# W09H1.5 Enoyl-[acyl-carrier-protein] reductase, mitochondrial in Caenorhabditis elegans

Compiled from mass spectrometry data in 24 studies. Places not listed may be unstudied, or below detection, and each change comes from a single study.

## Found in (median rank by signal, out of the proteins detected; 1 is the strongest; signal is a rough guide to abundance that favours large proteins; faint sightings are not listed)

  young adult | no. 1200 of 5200 (2 studies, 1200 to 1300)
  whole body | no. 1200 of 5100 (7 studies, 1000 to 1800)
  whole animal | no. 1200 of 4700 (4 studies, 710 to 1700)
  L4 larva | no. 1400 of 6000 (1 study)
  dauer larva | no. 1200 of 3100 (1 study)
  whole organism | no. 1500 of 4100 (6 studies, 1200 to 1800)
  larva | no. 1400 of 3300 (1 study)
  gonad | no. 1300 of 2500 (1 study)
  adult worm | no. 1300 of 2100 (1 study)
  intestine | no. 1300 of 2100 (1 study)
  gravid adult | no. 1800 of 3400 (1 study)

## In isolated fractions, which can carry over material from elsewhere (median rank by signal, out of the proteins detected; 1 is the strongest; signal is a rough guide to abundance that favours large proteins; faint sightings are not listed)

  whole-animal lysate, insoluble fraction | no. 590 of 2700 (1 study)
  whole-animal lysate, soluble fraction | no. 1100 of 4000 (1 study)

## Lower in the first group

  soluble fraction of lysate from non-synchronized hsp-17 deletion Caenorhabditis elegans heated at 37 °C | added Sip1 vs no added chaperone | 1.9× (n=4)

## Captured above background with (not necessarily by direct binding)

  immunoprecipitates from wild-type Caenorhabditis elegans at day 5 of adulthood | anti-Lys48-linked polyubiquitin IP vs anti-FLAG control IP | quantified only in K48 polyUb IP (n=3)